**Equus caballus ALAD Delta-aminolevulinic acid dehydratase [A0A9L0RDT1]**

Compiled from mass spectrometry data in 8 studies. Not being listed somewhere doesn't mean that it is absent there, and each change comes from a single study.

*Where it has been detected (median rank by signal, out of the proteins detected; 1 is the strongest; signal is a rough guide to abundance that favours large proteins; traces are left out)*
- articular cartilage [#400 of 3000 (1 study)]
- seminal plasma [#210 of 550 (1 study)]
- right atrium [#640 of 3900 (2 studies, 590 to 700)]
- left ventricle [#660 of 3600 (2 studies, 480 to 840)]
- right ventricle [#760 of 4600 (1 study)]
- myofibroblasts [#640 of 3200 (1 study)]
- left atrium [#700 of 3100 (3 studies, 670 to 1200)]
- common digital extensor tendon [#1600 of 3800 (1 study)]
- deep digital flexor tendon [#1600 of 3900 (1 study)]
- endometrium [#1200 of 2000 (1 study)]
- superficial digital flexor tendon [#2000 of 4600 (1 study)]